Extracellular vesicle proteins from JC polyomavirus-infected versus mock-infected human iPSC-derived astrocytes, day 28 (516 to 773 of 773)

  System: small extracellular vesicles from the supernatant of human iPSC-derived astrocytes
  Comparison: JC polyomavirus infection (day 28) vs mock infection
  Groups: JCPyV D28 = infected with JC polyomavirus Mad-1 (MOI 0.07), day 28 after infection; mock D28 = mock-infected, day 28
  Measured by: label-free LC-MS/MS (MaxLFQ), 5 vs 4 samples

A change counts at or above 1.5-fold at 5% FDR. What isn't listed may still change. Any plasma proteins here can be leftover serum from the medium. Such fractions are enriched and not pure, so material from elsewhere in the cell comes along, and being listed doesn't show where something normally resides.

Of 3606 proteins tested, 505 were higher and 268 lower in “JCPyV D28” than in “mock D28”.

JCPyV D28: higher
gene	factor	replicates_agreeing
RPN1	2.2-fold	5/5
RPSA	2.2-fold	5/5
LMAN1	2.2-fold	5/5
NUP214	2.2-fold	5/5
FKBP8	2.2-fold	5/5
DDX6	2.2-fold	5/5
RPL10A	2.2-fold	5/5
RPS2	2.1-fold	5/5
NAA50	2.1-fold	5/5
SYNCRIP	2.1-fold	5/5
TRIM56	2.1-fold	5/5
RPL14	2.1-fold	5/5
EMC8	2.1-fold	4/4
TFRC	2.1-fold	5/5
DNAJB11	2.1-fold	5/5
RPAP3	2.1-fold	5/5
CNOT1	2.1-fold	5/5
CRAT	2.1-fold	5/5
CPOX	2.1-fold	5/5
TBL2	2.1-fold	5/5
COPA	2.1-fold	5/5
LMF2	2.1-fold	5/5
G3BP2	2.1-fold	5/5
SRPRA	2.1-fold	5/5
SEC22B	2.1-fold	5/5
RETREG3	2.1-fold	5/5
QARS1	2.1-fold	5/5
FARSA	2.1-fold	5/5
TEX2	2.1-fold	5/5
ERO1A	2.1-fold	5/5
EIF2AK2	2.1-fold	5/5
RPS15	2.1-fold	5/5
RPS13	2.1-fold	5/5
SPCS2	2.1-fold	5/5
COPG1	2.1-fold	5/5
SRPRB	2.1-fold	5/5
RPS15A	2.1-fold	5/5
RPL27A	2.1-fold	5/5
RPS7	2.1-fold	5/5
RPS14	2-fold	5/5
CKAP5	2-fold	5/5
UMPS	2-fold	5/5
MAP7D1	2-fold	5/5
NUP43	2-fold	5/5
LRRC59	2-fold	5/5
RPL10	2-fold	5/5
DTYMK	2-fold	5/5
CYB5B	2-fold	4/4
CELF1	2-fold	5/5
ERP44	2-fold	5/5
NUCB1	2-fold	5/5
PDIA4	2-fold	5/5
COPB2	2-fold	5/5
BAG2	2-fold	5/5
EIF3A	2-fold	5/5
CKAP4	2-fold	5/5
RPS27	2-fold	5/5
KARS1	2-fold	5/5
CSTF2	2-fold	5/5
PDHB	2-fold	5/5
PSMG2	2-fold	5/5
RPS4X	2-fold	5/5
GEMIN5	2-fold	5/5
RPL23	2-fold	5/5
SCAMP2	2-fold	5/5
RPS3	1.9-fold	5/5
MTHFD1	1.9-fold	5/5
TXLNA	1.9-fold	5/5
SRPK2	1.9-fold	5/5
RPS18	1.9-fold	5/5
ARFGEF1	1.9-fold	5/5
TUBB4B	1.9-fold	5/5
DDOST	1.9-fold	5/5
SSR4	1.9-fold	5/5
HNRNPDL	1.9-fold	5/5
RANBP9	1.9-fold	5/5
TECR	1.9-fold	5/5
TMX3	1.9-fold	5/5
RPL13A	1.9-fold	5/5
CCT6A	1.9-fold	5/5
ESYT1	1.9-fold	5/5
APMAP	1.9-fold	5/5
RPS5	1.9-fold	5/5
RAN	1.9-fold	5/5
P4HB	1.9-fold	5/5
EMC2	1.9-fold	5/5
TPBG	1.9-fold	5/5
PABPC4	1.9-fold	5/5
RPS23	1.9-fold	5/5
TMX1	1.9-fold	5/5
HSP90B1	1.9-fold	5/5
RPLP0/RPLP0P6	1.9-fold	5/5
HSPE1	1.9-fold	5/5
ADSS2	1.9-fold	5/5
TCP1	1.9-fold	5/5
ACYP1	1.9-fold	5/5
COPZ1	1.9-fold	5/5
RPS17	1.9-fold	5/5
CSE1L	1.9-fold	5/5
RPS25	1.9-fold	5/5
RPN2	1.9-fold	5/5
RPS11	1.9-fold	5/5
LMAN2	1.9-fold	5/5
TAP2	1.9-fold	5/5
LRPAP1	1.9-fold	5/5
HDLBP	1.9-fold	5/5
SSBP1	1.9-fold	5/5
ACAT1	1.9-fold	5/5
EPRS1	1.8-fold	5/5
TMED9	1.8-fold	5/5
SAR1A	1.8-fold	5/5
TXNDC9	1.8-fold	5/5
COPB1	1.8-fold	5/5
HMOX2	1.8-fold	5/5
CAV1	1.8-fold	5/5
OSBPL8	1.8-fold	5/5
ERP29	1.8-fold	5/5
DCXR	1.8-fold	3/3
DARS1	1.8-fold	5/5
SCARA3	1.8-fold	4/4
ACOT7	1.8-fold	5/5
SCAMP3	1.8-fold	5/5
NAA15	1.8-fold	5/5
PA2G4	1.8-fold	5/5
PPP4C	1.8-fold	3/3
EML4	1.8-fold	5/5
LONP1	1.8-fold	5/5
HSPA14	1.8-fold	5/5
EIF2S3/EIF2S3B	1.8-fold	5/5
WDR26	1.8-fold	5/5
RPS16	1.8-fold	5/5
MDH2	1.8-fold	5/5
CCT3	1.7-fold	5/5
CCT4	1.7-fold	5/5
QTRT2	1.7-fold	5/5
RPL26	1.7-fold	5/5
EIF3B	1.7-fold	5/5
PSME1	1.7-fold	5/5
PDRG1	1.7-fold	5/5
DNAAF10	1.7-fold	5/5
VAPB	1.7-fold	5/5
EFL1	1.7-fold	5/5
CCT5	1.7-fold	5/5
CCT7	1.7-fold	5/5
YBX1	1.7-fold	5/5
FAF2	1.7-fold	5/5
ASPH	1.7-fold	5/5
CCT2	1.7-fold	5/5
DIAPH1	1.7-fold	5/5
POFUT1	1.7-fold	5/5
RPL38	1.7-fold	5/5
STX8	1.7-fold	5/5
CCT8	1.7-fold	5/5
ZC3H15	1.7-fold	4/4
RTCB	1.7-fold	5/5
TALDO1	1.7-fold	5/5
NAA10	1.7-fold	5/5
ATP2A2	1.7-fold	5/5
TUBB	1.7-fold	5/5
RPS3A	1.7-fold	5/5
EIF3E	1.7-fold	5/5
ACOT13	1.7-fold	5/5
UPF1	1.7-fold	5/5
PRKCSH	1.7-fold	5/5
SUCLG1	1.7-fold	3/3
CAPRIN1	1.7-fold	5/5
GANAB	1.7-fold	5/5
TMED10	1.7-fold	5/5
HYOU1	1.6-fold	5/5
NENF	1.6-fold	5/5
HACD2	1.6-fold	5/5
FSD1	1.6-fold	5/5
RPL28	1.6-fold	5/5
NANS	1.6-fold	5/5
EEF1B2	1.6-fold	5/5
CBR3	1.6-fold	5/5
NUP93	1.6-fold	5/5
LSM12	1.6-fold	5/5
DNAJC10	1.6-fold	5/5
CCDC47	1.6-fold	5/5
GMPPB	1.6-fold	5/5
SRP14	1.6-fold	5/5
HSP90AB1	1.6-fold	5/5
IGF2BP3	1.6-fold	5/5
CACYBP	1.6-fold	5/5
HSPA9	1.6-fold	5/5
SND1	1.6-fold	5/5
EIF3D	1.6-fold	5/5
TOR1AIP2	1.6-fold	5/5
PDIA3	1.6-fold	5/5
TBCE	1.6-fold	5/5
IGF2BP1	1.5-fold	5/5
SRP9	1.5-fold	5/5
DDX1	1.5-fold	5/5
RANBP1	1.5-fold	5/5
G3BP1	1.5-fold	5/5

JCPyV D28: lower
symbol	factor	replicates_agreeing
PHACTR4	1.8-fold	4/4
AIDA	1.8-fold	5/5
FARP1	1.8-fold	5/5
ABHD14B	1.7-fold	4/4
RHOG	1.7-fold	5/5
TTYH3	1.7-fold	5/5
AAK1	1.7-fold	5/5
TSC22D1	1.7-fold	5/5
ERBIN	1.7-fold	5/5
USP6NL	1.7-fold	5/5
GAP43	1.7-fold	5/5
BCR	1.7-fold	5/5
DAB2	1.7-fold	4/4
MDP1	1.7-fold	4/4
SDC2	1.7-fold	5/5
DIP2A	1.7-fold	5/5
STXBP1	1.7-fold	5/5
EHD1	1.7-fold	5/5
KRIT1	1.7-fold	5/5
CHMP4B	1.7-fold	5/5
ATOX1	1.7-fold	5/5
CDC42SE2	1.7-fold	4/4
SNX9	1.7-fold	5/5
TULP3	1.7-fold	3/3
GNG11	1.7-fold	4/4
PCDH1	1.7-fold	5/5
UBE2Z	1.7-fold	3/3
PTPN11	1.7-fold	5/5
STXBP3	1.7-fold	5/5
TENM2	1.7-fold	5/5
DNAJB2	1.7-fold	5/5
YWHAG	1.7-fold	5/5
ARL3	1.7-fold	5/5
PACSIN2	1.6-fold	5/5
GNAI2	1.6-fold	5/5
NRAS	1.6-fold	5/5
DNPH1	1.6-fold	5/5
VAT1	1.6-fold	5/5
CYFIP1	1.6-fold	5/5
APPL2	1.6-fold	5/5
PTPRA	1.6-fold	5/5
VPS4A	1.6-fold	5/5
PPFIBP1	1.6-fold	5/5
LASP1	1.6-fold	5/5
CTNNA1	1.6-fold	5/5
PDLIM4	1.6-fold	5/5
PLIN3	1.6-fold	5/5
TJP1	1.6-fold	5/5
TSG101	1.6-fold	5/5
CFL1	1.6-fold	5/5
PCDHGB6	1.6-fold	5/5
MOB1A	1.6-fold	5/5
BORCS7	1.6-fold	5/5
CDH2	1.6-fold	5/5
PCDH7	1.5-fold	5/5
ARHGEF40	1.5-fold	4/4
CNP	1.5-fold	5/5
RAP1A	1.5-fold	5/5
FABP7	1.5-fold	5/5
RRAGC/RRAGD	1.5-fold	5/5
CLIC1	1.5-fold	5/5
PAK2	1.5-fold	5/5